Oryza sativa CPK8 – Calcium-dependent protein kinase 8

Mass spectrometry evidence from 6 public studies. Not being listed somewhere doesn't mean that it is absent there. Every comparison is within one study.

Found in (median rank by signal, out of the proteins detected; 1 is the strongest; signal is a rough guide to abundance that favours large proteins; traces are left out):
* leaf (Oryza sativa with Magnaporthe oryzae): no. 940 of 2300 (1 study)
* shoot: no. 1400 of 4300 (1 study)
* shoot (Oryza sativa with Rhizoctonia solani): no. 1400 of 4300 (1 study)
* leaf: no. 1800 of 4500 (4 studies, 970 to 2500)
* seedling: no. 2700 of 4200 (1 study)

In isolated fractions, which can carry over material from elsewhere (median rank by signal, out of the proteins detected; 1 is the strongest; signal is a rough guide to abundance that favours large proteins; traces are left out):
* shoot, extracellular vesicles: no. 260 of 3900 (1 study)
* shoot, extracellular vesicles (Oryza sativa with Rhizoctonia solani): no. 300 of 3300 (1 study)